Title: Gallus gallus PNPT1, Polyribonucleotide nucleotidyltransferase [A0A1D5NZ09]

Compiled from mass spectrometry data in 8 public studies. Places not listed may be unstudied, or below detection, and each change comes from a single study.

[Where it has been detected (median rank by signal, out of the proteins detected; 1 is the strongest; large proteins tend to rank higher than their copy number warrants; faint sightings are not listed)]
midbrain [no. 1100 of 5800 (1 study)]
DT40 cells [no. 1300 of 5100 (2 studies, 1100 to 1600)]
liver [no. 1600 of 5300 (1 study)]
bursa of Fabricius (Gallus gallus with Reticuloendotheliosis virus) [no. 2100 of 5600 (1 study)]
chondrogenic micromass culture [no. 2200 of 5900 (1 study)]
embryonic fibroblasts [no. 1600 of 2300 (1 study)]

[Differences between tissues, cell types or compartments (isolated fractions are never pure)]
migrasomes (trypsin) vs cell body, in Gallus gallus embryo cells: 1.8× higher (n=2)